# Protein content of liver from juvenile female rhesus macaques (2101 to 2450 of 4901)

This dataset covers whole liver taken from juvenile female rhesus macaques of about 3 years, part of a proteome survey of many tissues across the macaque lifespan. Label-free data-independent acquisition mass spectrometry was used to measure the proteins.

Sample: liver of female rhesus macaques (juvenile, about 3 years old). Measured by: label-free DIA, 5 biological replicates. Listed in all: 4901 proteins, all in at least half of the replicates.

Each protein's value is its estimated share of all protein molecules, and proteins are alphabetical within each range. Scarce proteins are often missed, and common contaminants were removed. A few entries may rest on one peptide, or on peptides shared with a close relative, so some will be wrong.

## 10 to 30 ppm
- A0A0B4J1D0
- A0A1D5Q0F3
- A0A1D5Q150
- A0A1D5Q1T3
- A0A1D5Q1X9
- A0A1D5Q208
- A0A1D5Q271
- A0A1D5Q2D7
- A0A1D5Q3P4
- A0A1D5Q4C8
- A0A1D5Q4Q2
- A0A1D5Q761
- A0A1D5Q8A0
- A0A1D5Q933
- A0A1D5QA16
- A0A1D5QA53
- A0A1D5QA61
- A0A1D5QAI4
- A0A1D5QBP0
- A0A1D5QE69
- A0A1D5QEH5
- A0A1D5QGA4
- A0A1D5QJ12
- A0A1D5QNQ0
- A0A1D5QQL7
- A0A1D5QVQ0 (Envelope glycoprotein)
- A0A1D5QW71
- A0A1D5QWP0
- A0A1D5QYU1 (Selenoprotein P N-terminal domain-containing protein)
- A0A1D5QZS0
- A0A1D5R1Y1
- A0A1D5R4Q7
- A0A1D5R597
- A0A1D5R792
- A0A1D5R848
- A0A1D5R901
- A0A1D5RAS0
- A0A1D5RB13
- A0A1D5RED3
- A0A1D5RGV4
- A0A1D5RIY4
- ABCA8 (ATP binding cassette subfamily A member 8)
- ABRAXAS2 (Abraxas 2, BRISC complex subunit)
- ACAP2 (Arf-GAP with coiled-coil, ANK repeat and PH domain-containing protein)
- ACBD4 (Acyl-CoA binding domain containing 4)
- ACBD5 (Acyl-CoA-binding domain-containing protein 5)
- ACP2 (Lysosomal acid phosphatase)
- ADAR (Double-stranded RNA-specific adenosine deaminase)
- AFM (Afamin)
- AGFG1 (Arf-GAP domain and FG repeat-containing protein 1)
- AKAP1 (A-kinase anchor protein 1, mitochondrial)
- ALDH18A1 (Delta-1-pyrroline-5-carboxylate synthase)
- ALYREF (Aly/REF export factor)
- AP1M1 (AP-1 complex subunit mu-1)
- API5 (Apoptosis inhibitor 5)
- APOA4 (Apolipoprotein A-IV)
- APPL1 (DCC-interacting protein 13-alpha)
- AQP9 (Aquaporin 9)
- ARFGAP2 (ADP-ribosylation factor GTPase-activating protein 2)
- ARL8A (ADP-ribosylation factor-like protein 8A)
- ARL8B (ADP-ribosylation factor-like protein 8B)
- ASPG (60 kDa lysophospholipase)
- ATAD1 (Outer mitochondrial transmembrane helix translocase)
- AZU1 (Azurocidin)
- BCLAF1 (BCL2 associated transcription factor 1)
- BET1 (BET1 homolog)
- BPGM (Phosphoglycerate mutase)
- BZW1 (Basic leucine zipper and W2 domains 1)
- C10orf116 (Adipose specific 2)
- C1orf212 (Small integral membrane protein 12)
- C5 (Complement C5)
- C8A (Complement C8 alpha chain)
- C8H8orf82 (Chromosome 8 C8orf82 homolog)
- CAMK2D (calcium/calmodulin-dependent protein kinase)
- CAPRIN1 (Caprin-1 isoform 2)
- CASP6 (Caspase-6)
- CASP7 (Caspase 7)
- CAVIN1 (Caveolae associated protein 1)
- CCAR2 (Cell cycle and apoptosis regulator 2)
- CCBL1 (Kynurenine--oxoglutarate transaminase 1)
- CCDC134 (Coiled-coil domain containing 134)
- CD163 (Scavenger receptor cysteine-rich type 1 protein M130)
- CD46 (Membrane cofactor protein)
- CDH5 (Cadherin 5)
- CDV3 (Protein CDV3 homolog isoform b)
- CFAP44 (Cilia- and flagella-associated protein 44)
- CFH-L (Complement factor H-like protein)
- CGN (Cingulin)
- CHMP5 (Charged multivesicular body protein 5)
- CHP1 (Calcineurin like EF-hand protein 1)
- CLMN (Calmin)
- CLNS1A (Methylosome subunit pICln)
- CMC1 (COX assembly mitochondrial protein)
- CMC2 (COX assembly mitochondrial protein)
- CNP (2',3'-cyclic-nucleotide 3'-phosphodiesterase)
- COPS3 (COP9 signalosome complex subunit 3)
- COPS7A (COP9 signalosome complex subunit 7a)
- COPS8 (COP9 signalosome complex subunit 8)
- COQ6 (Ubiquinone biosynthesis monooxygenase COQ6, mitochondrial)
- CRELD1 (protein disulfide-isomerase)
- CRELD2 (protein disulfide-isomerase)
- CRKL (Crk-like protein)
- CROT (Peroxisomal carnitine O-octanoyltransferase)
- CSE1L (Exportin-2)
- CSNK2B (Casein kinase II subunit beta)
- CTSA (Carboxypeptidase)
- DCAF11 (DDB1- and CUL4-associated factor 11)
- DCTN2 (Dynactin subunit 2)
- DCTN3 (Dynactin subunit 3)
- DCUN1D1 (DCN1-like protein)
- DICER1 (Endoribonuclease Dicer)
- DKC1 (H/ACA ribonucleoprotein complex subunit DKC1)
- DNAJB2 (DnaJ heat shock protein family (Hsp40) member B2)
- DPM1 (Dolichol-phosphate mannosyltransferase subunit 1)
- DRG2 (Developmentally-regulated GTP-binding protein 2)
- DTYMK (Thymidylate kinase)
- DUSP23 (Dual specificity protein phosphatase 23)
- DUSP3 (Dual specificity protein phosphatase)
- DYNC1LI2 (Dynein light intermediate chain)
- EEF1E1 (Eukaryotic translation elongation factor 1 epsilon-1)
- EGK_00315 (MICOS complex subunit MIC10)
- EGK_00555 (ADP-ribosylhydrolase ARH3)
- EGK_01828 (Sushi domain-containing protein)
- EGK_01830 (Complement factor H)
- EGK_01994 (Protein transport protein Sec16B)
- EGK_02495 (Protein CGI-301)
- EGK_03533 (Glucoside xylosyltransferase 1)
- EGK_04130 (Thioredoxin reductase 1, cytoplasmic)
- EGK_05203 (3-oxo-5alpha-steroid 4-dehydrogenase (NADP(+)))
- EGK_05830 (Mitochondrial glutamate carrier 1)
- EGK_06591 (Alpha-aminoadipic semialdehyde dehydrogenase)
- EGK_07132 (39S ribosomal protein L41, mitochondrial)
- EGK_07189 (Protein transport protein sec16)
- EGK_08447 (MitoNEET-related protein 2)
- EGK_08755 (Cytochrome c oxidase assembly factor 3)
- EGK_10857 (L-fucose dehydrogenase)
- EGK_11038 (Leukocyte receptor cluster member 4)
- EGK_11636 (Aminomethyltransferase)
- EGK_13993 (Immediate early response 3-interacting protein 1)
- EGK_14438 (Phenylalanine--tRNA ligase, mitochondrial)
- EGK_14450 (Desmoplakin)
- EGK_15985 (DH domain-containing protein)
- EGK_16678 (Stabilin-1)
- EGK_17166 (Clathrin light chain)
- EGK_19480 (Peptidyl-prolyl cis-trans isomerase)
- EGK_20077 (Caspase 7)
- EGK_20887 (Lysosome-associated membrane glycoprotein 2)
- EHD2 (EH domain containing 2)
- EIF3H (Eukaryotic translation initiation factor 3 subunit H)
- EIF5B (Eukaryotic translation initiation factor 5B)
- ENPEP (Aminopeptidase)
- EPB41L2 (Erythrocyte membrane protein band 4.1 like 2)
- EPCAM (Epithelial cell adhesion molecule)
- F1D885 (Anti-quaternary epitope monoclonal antibody heavy chain)
- F6PUT7
- F6SPM3 (39S ribosomal protein L18, mitochondrial)
- F6SSR9
- F6T624
- F6TS77
- F6U3G9
- F6W1J6
- F6W6T0
- F6XLX1
- F6XY31
- F6Y3G0
- F6Y8E2
- F6YRS3 (Ku domain-containing protein)
- F6Z6Q9
- F6ZZM5
- F7CBR8
- F7CDQ0
- F7DTM2
- F7ED82
- F7EI65
- F7FKQ9
- F7FM98
- F7FXC0
- F7HET5
- F7HRI3
- FAF2 (FAS-associated factor 2)
- FAM114A1 (Family with sequence similarity 114 member A1)
- FAM98A (Family with sequence similarity 98 member A)
- FARSA (Phenylalanine--tRNA ligase alpha subunit)
- FARSB (Phenylalanine--tRNA ligase beta subunit)
- FLAD1 (FAD synthase)
- FLOT1 (Flotillin)
- FNBP1L (Protein Dr1)
- FUCA1 (Tissue alpha-L-fucosidase)
- G7MXQ7
- GCAT (2-amino-3-ketobutyrate coenzyme A ligase, mitochondrial)
- GFM1 (Elongation factor G, mitochondrial)
- GHITM (Growth hormone-inducible transmembrane protein)
- GMFB (Glia maturation factor)
- GNAQ (Guanine nucleotide-binding protein subunit alpha)
- GNPNAT1 (Glucosamine 6-phosphate N-acetyltransferase)
- GPAM (Glycerol-3-phosphate acyltransferase 1, mitochondrial)
- GSTA4 (glutathione transferase)
- GSTT1 (glutathione transferase)
- H9ENV5
- H9FPV3
- H9H2M7
- HACD2 (Very-long-chain (3R)-3-hydroxyacyl-CoA dehydratase)
- HGSNAT (Heparan-alpha-glucosaminide N-acetyltransferase)
- HMBS (Porphobilinogen deaminase)
- HNRNPA0 (Heterogeneous nuclear ribonucleoprotein A0)
- HS1BP3 (HCLS1-binding protein 3)
- HSP90AA1 (Heat shock protein HSP 90-alpha isoform 2)
- IARS (Isoleucine--tRNA ligase, cytoplasmic)
- IRF3 (Interferon regulatory factor 3)
- ISCA2 (Iron-sulfur cluster assembly 2 homolog, mitochondrial)
- ITGA2B (Integrin alpha-IIb)
- JUP (Junction plakoglobin)
- KAT6A (Histone acetyltransferase)
- KIF13B (Kinesin family member 13B)
- KIF5B (Kinesin-like protein)
- KLKB1 (Plasma kallikrein)
- KRT19 (Keratin, type I cytoskeletal 19)
- LAD1 (Ladinin-1)
- LCLAT1 (Lysocardiolipin acyltransferase 1)
- LIN7C (Protein lin-7 homolog)
- LMCD1 (LIM and cysteine-rich domains protein 1)
- LOC702046 (Serpin B6)
- LOC706971 (Caspase-1)
- LOC716188 (Nipsnap homolog 3B)
- LRPAP1 (LDL receptor related protein associated protein 1)
- LSM3 (U6 snRNA-associated Sm-like protein LSm3)
- LYRM4 (LYR motif-containing protein 4 isoform 1)
- MAIP1 (Matrix AAA peptidase interacting protein 1)
- MAN2B1 (Alpha-mannosidase)
- MAPK3 (Mitogen-activated protein kinase)
- MGMT (Methylated-DNA--protein-cysteine methyltransferase)
- MINK1 (non-specific serine/threonine protein kinase)
- MMAA (Metabolism of cobalamin associated A)
- MOCOS (Molybdenum cofactor sulfurase)
- MPI (Mannose-6-phosphate isomerase)
- MPO (Myeloperoxidase)
- MRPL13 (Large ribosomal subunit protein uL13m)
- MRPL19 (Large ribosomal subunit protein bL19m)
- MRPL34 (Large ribosomal subunit protein bL34m)
- MRPL38 (Large ribosomal subunit protein mL38)
- MRPL45 (Large ribosomal subunit protein mL45)
- MRPL53 (Large ribosomal subunit protein mL53)
- MRPL54 (Large ribosomal subunit protein mL54)
- MRPL9 (Large ribosomal subunit protein bL9m)
- MRPS14 (28S ribosomal protein S14, mitochondrial)
- MRPS18A (Large ribosomal subunit protein mL66)
- MRPS23 (Small ribosomal subunit protein mS23)
- MRPS27 (Small ribosomal subunit protein mS27)
- MRPS33 (Small ribosomal subunit protein mS33)
- MTCH2 (Mitochondrial carrier homolog 2)
- MTPN (Myotrophin)
- MYLK (Myosin light chain kinase, smooth muscle)
- MYO18A (Unconventional myosin-XVIIIa)
- MYO3B (non-specific serine/threonine protein kinase)
- NAE1 (NEDD8-activating enzyme E1 regulatory subunit)
- NAGS (N-acetylglutamate synthase, mitochondrial)
- NARS2 (Asparaginyl-tRNA synthetase)
- NAT2 (arylamine N-acetyltransferase)
- NCSTN (Nicastrin)
- ND1 (NADH-ubiquinone oxidoreductase chain 1)
- NDUFA11 (NADH dehydrogenase [ubiquinone] 1 alpha subcomplex subunit 11)
- NDUFB7 (NADH dehydrogenase [ubiquinone] 1 beta subcomplex subunit 7)
- NHP2 (H/ACA ribonucleoprotein complex subunit 2)
- NID1 (Nidogen-1)
- NIPBL (Nipped-B protein)
- NPLOC4 (Nuclear protein localization protein 4 homolog)
- NPTN (Neuroplastin)
- OCLN (Occludin)
- OGDHL (2-oxoglutarate dehydrogenase-like, mitochondrial)
- OSBPL8 (Oxysterol-binding protein)
- PACSIN2 (ADP ribosylation factor GTPase activating protein 3)
- PAFAH1B3 (Platelet-activating factor acetylhydrolase IB subunit alpha1)
- PALM2-AKAP2 (PALM2-AKAP2 protein isoform 2)
- PALS2 (MAGUK p55 subfamily member 6)
- PCARE (Photoreceptor cilium actin regulator)
- PCNA (DNA sliding clamp PCNA)
- PDXDC1 (Pyridoxal-dependent decarboxylase domain-containing protein 1)
- PDXP (Chronophin)
- PECAM1 (Platelet endothelial cell adhesion molecule)
- PEX19 (Peroxisomal biogenesis factor 19)
- PFDN1 (Prefoldin subunit 1)
- PFDN2 (Prefoldin subunit 2)
- PFDN5 (Prefoldin subunit 5)
- PGLYRP2 (Peptidoglycan recognition protein 2)
- PIP4K2A (Phosphatidylinositol 5-phosphate 4-kinase type-2 alpha)
- PLAA (Phospholipase A-2-activating protein)
- PLPP3 (Phospholipid phosphatase 3)
- PLS1 (Plastin 1)
- PNPLA8 (Calcium-independent phospholipase A2-gamma)
- PPP3CA (Serine/threonine-protein phosphatase)
- PRAF2 (PRA1 family protein)
- PRKAR1A (cAMP-dependent protein kinase type I-alpha regulatory subunit)
- PROS1 (Vitamin K-dependent protein S)
- PRPSAP1 (Phosphoribosyl pyrophosphate synthase-associated protein 1)
- PSMB10 (Proteasome subunit beta)
- PTGES2 (Prostaglandin E synthase 2)
- Q6H2Y0 (Beta-actin)
- QNG1 (Queuosine 5'-phosphate N-glycosylase/hydrolase)
- RAB32 (Ras-related protein Rab)
- RAP1GDS1 (Rap1 GTPase-GDP dissociation stimulator 1)
- RAPH1 (Ras association (RalGDS/AF-6) and pleckstrin homology domains 1)
- RBMXL2 (RBMX like 2)
- RHOB (Rho-related GTP-binding protein RhoB)
- RNF130 (Ring finger protein 130)
- RNPEP (Aminopeptidase B)
- RTN4IP1 (NAD(P)H oxidoreductase RTN4IP1, mitochondrial)
- SAMM50 (SAMM50 sorting and assembly machinery component)
- SARS2 (Serine--tRNA ligase, mitochondrial)
- SCAMP3 (Secretory carrier-associated membrane protein)
- SEC24A (SEC24 homolog A, COPII coat complex component)
- SELK (Selenoprotein K)
- SEPTIN11 (Septin)
- SEPTIN8 (Septin)
- SERPINH1 (Serpin H1)
- SF3A1 (Splicing factor 3A subunit 1)
- SLC22A7 (Solute carrier family 22 member 7)
- SLC25A42 (Mitochondrial coenzyme A transporter SLC25A42)
- SNAP29 (Synaptosomal-associated protein 29)
- SNRNP200 (U5 small nuclear ribonucleoprotein 200 kDa helicase)
- SNRPA1 (Small nuclear ribonucleoprotein polypeptide A')
- SRP72 (Signal recognition particle 72)
- SRRM2 (Serine/arginine repetitive matrix 2)
- SRSF9 (Serine/arginine-rich splicing factor 9)
- STARD5 (StAR related lipid transfer domain containing 5)
- STAT3 (Signal transducer and activator of transcription)
- STX16 (Aminopeptidase like 1)
- TARDBP (TAR DNA-binding protein 43)
- TBC1D9B (TBC1 domain family member 9B)
- TMBIM6 (Bax inhibitor 1)
- TMEM11 (Transmembrane protein 11)
- TMEM14B (Transmembrane protein 14B)
- TMOD3 (Tropomodulin-3)
- TNS1 (Tensin 1)
- TOMM40 (Mitochondrial import receptor subunit TOM40 homolog)
- TOMM5 (Mitochondrial import receptor subunit TOM5 homolog isoform 1)
- TPM2 (Tropomyosin 2)
- TTBK2 (Tau tubulin kinase 2)
- TXLNA (Alpha-taxilin)
- UBE2I (Ubiquitin conjugating enzyme E2 I)
- UBE2M (NEDD8-conjugating enzyme UBC12)
- UCHL5 (ubiquitinyl hydrolase 1)
- UROD (Uroporphyrinogen decarboxylase)
- USP24 (Ubiquitin carboxyl-terminal hydrolase 24)
- VPS25 (Vacuolar protein-sorting-associated protein 25)
- WDR11 (WD repeat-containing protein 11)
- XPO7 (Exportin-7)
- YIPF4 (Protein YIPF)
- YIPF5 (Protein YIPF)
- ZC3HAV1 (Zinc finger CCCH-type antiviral protein 1 isoform 1)
- ZSCAN5A (Zinc finger and SCAN domain containing 5A)